## Ribosome biogenesis protein BOP1 (BOP1) in Sus scrofa [A0A8W4FAH3]

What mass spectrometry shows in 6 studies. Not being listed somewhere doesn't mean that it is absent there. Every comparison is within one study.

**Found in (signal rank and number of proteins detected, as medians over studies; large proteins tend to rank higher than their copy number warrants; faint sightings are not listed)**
- pancreatic ductal organoids  no. 1900 of 8300 (1 study)
- peripheral blood mononuclear cells  no. 1600 of 2800 (1 study)
- granulosa cells  no. 2200 of 4300 (1 study)
- pancreas  no. 2700 of 6500 (2 studies, 2700 to 2800)
- anterior pituitary cells  no. 3600 of 6400 (1 study)